# Co-purifying proteins of GFP-tagged ERCC1 R156W versus wild-type ERCC1 in untreated human ERCC1-knockout cells

ERCC1 and XPF form a DNA repair endonuclease whose two subunits stabilize each other. The R156W missense change disrupts a salt bridge beneath the XPA-binding pocket of ERCC1 and is associated with reduced cellular levels of ERCC1 and XPF. ERCC1-deficient human cells reconstituted with GFP-tagged wild-type or R156W ERCC1 were left untreated, and the bait-associated proteins captured with anti-GFP beads were compared by label-free mass spectrometry.

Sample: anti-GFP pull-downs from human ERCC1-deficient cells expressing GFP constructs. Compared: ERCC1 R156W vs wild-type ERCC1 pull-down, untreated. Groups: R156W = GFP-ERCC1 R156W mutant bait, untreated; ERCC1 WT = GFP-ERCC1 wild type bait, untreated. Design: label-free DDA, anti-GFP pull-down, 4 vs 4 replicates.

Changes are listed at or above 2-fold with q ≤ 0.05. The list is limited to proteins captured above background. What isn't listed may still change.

Of 564 proteins tested, 90 were higher and 3 lower in “R156W” than in “ERCC1 WT”.

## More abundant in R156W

| Gene | Factor |
| --- | --- |
| HSPA4 | 2700x |
| AIFM1 | 56x |
| BAG2 | 21x |
| SLC25A22/SLC25A18 | 11x |
| DNAJB11 | 11x |
| FAR1 | 10x |
| HSPA8 | 9.2x |
| HSPA1B/HSPA1A | 8.9x |
| TUBB4A | 8.3x |
| SFXN3 | 8.2x |
| PCNA | 7.2x |
| VPS4A | 7x |
| SLC25A1 | 6.8x |
| DNAJA2 | 6.7x |
| MAIP1 | 6.7x |
| GLUD1/GLUD2 | 6.2x |
| BSG | 6.2x |
| TMX3 | 6x |
| HSPH1 | 5.9x |
| FBL | 5.9x |
| AFG3L2 | 5.4x |
| POLR2B | 5.3x |
| HSPBP1 | 5.1x |
| DPM1 | 5.1x |
| ATAD3A/ATAD3B | 5x |
| MICOS13 | 4.7x |
| SSR4 | 4.7x |
| DNAJC7 | 4.6x |
| DNAJA1 | 4.6x |
| NOP58 | 4.5x |
| MYO1C | 4.5x |
| SLC25A6 | 4.5x |
| B4DLN1 | 4.3x |
| TECR | 4x |
| MOGS | 4x |
| ARAF | 4x |
| SPTLC1 | 3.9x |
| RCN2 | 3.9x |
| FAS | 3.7x |
| TIMM50 | 3.7x |
| SCO2 | 3.6x |
| SLC25A13 | 3.5x |
| TMEM33 | 3.5x |
| COQ8B | 3.5x |
| DNAJB2 | 3.5x |
| BAG3 | 3.5x |
| SLC25A3 | 3.5x |
| SLC25A5 | 3.4x |
| APOL2 | 3.3x |
| SLC16A1 | 3.3x |
| CAD | 3.3x |
| SEC61A1/SEC61A2 | 3.3x |
| MSH6 | 3.2x |
| TM9SF3 | 3.2x |
| MYO1B | 3.2x |
| NUBP2 | 3.2x |
| TUBB4B | 3x |
| SLC2A1 | 2.9x |
| TUBB2A | 2.8x |
| DNAJA3 | 2.8x |
| MCM7 | 2.8x |
| CHP1 | 2.7x |
| NUP93 | 2.7x |
| FADS2 | 2.7x |
| ATP2A2/ATP2A1 | 2.6x |
| TUBB | 2.6x |
| TUBB6 | 2.6x |
| RRBP1 | 2.5x |
| MAGEA1 | 2.5x |
| LGALS3BP | 2.4x |
| ALDH1B1 | 2.4x |
| DDB1 | 2.4x |
| TUBB3 | 2.4x |
| GCN1 | 2.4x |
| UMPS | 2.4x |
| SSR3 | 2.4x |
| RPS15A | 2.3x |
| TUBA1B/TUBA4A | 2.3x |
| ILVBL | 2.3x |
| HACD2 | 2.2x |
| SLC7A5 | 2.2x |
| AGK | 2.2x |
| DYNC1LI1 | 2.2x |
| MMS19 | 2.2x |
| ATP1A1 | 2.1x |
| ERAL1 | 2.1x |
| LTN1 | 2x |

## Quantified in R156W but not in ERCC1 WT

| Gene name | Replicates detected |
| --- | --- |
| NDUFA4 | 4/4 |
| CTSB | 4/4 |
| BAG5 | 4/4 |

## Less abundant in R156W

| Gene | Factor |
| --- | --- |
| SLX4 | 6.6x |
| SLX4IP | 5.1x |
| ERCC4 | 4.9x |

XPF, SLX4 and SLX4IP are recovered less with the mutant bait, in line with weaker or less stable assembly of the variant with its partners. The mutant instead attracts chaperones, most strikingly HSPA4 together with BAG2, HSP70 proteins, HSPH1, HSPBP1 and DNAJ co-chaperones, which is typical of a partly misfolded protein. Enriched mitochondrial membrane proteins may reflect nonspecific binding of the misfolded fusion, and the two lines expressing the baits were generated separately.